# CTHT_0051750 – COP9 signalosome complex subunit 3 N-terminal helical repeats domain-containing protein in Chaetomium thermophilum

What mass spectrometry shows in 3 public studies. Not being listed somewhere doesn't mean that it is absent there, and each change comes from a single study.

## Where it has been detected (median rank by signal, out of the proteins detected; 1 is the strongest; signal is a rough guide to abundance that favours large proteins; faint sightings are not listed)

  cultured cells — rank 2400 of 5000 (1 study)
  mycelium — rank 2200 of 3700 (1 study)

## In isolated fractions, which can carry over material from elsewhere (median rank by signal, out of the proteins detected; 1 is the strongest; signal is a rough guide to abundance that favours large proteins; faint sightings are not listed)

  cultured cells, high-molecular-weight SEC fractions — rank 430 of 3000 (1 study)